**MDHC – Malate dehydrogenase in Salmo salar**

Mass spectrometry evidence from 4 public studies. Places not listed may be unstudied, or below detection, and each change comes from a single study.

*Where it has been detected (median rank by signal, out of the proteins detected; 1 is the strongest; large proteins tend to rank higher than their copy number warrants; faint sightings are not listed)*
  skin mucus	rank 190 of 860 (1 study)
  blood plasma	rank 170 of 370 (1 study)
  blood serum	rank 200 of 440 (1 study)
  cerebellum	rank 2000 of 9300 (1 study)
  medulla oblongata	rank 2200 of 9100 (1 study)
  optic tectum	rank 2400 of 9400 (1 study)
  pituitary gland	rank 2700 of 9400 (1 study)
  telencephalon	rank 2900 of 9700 (1 study)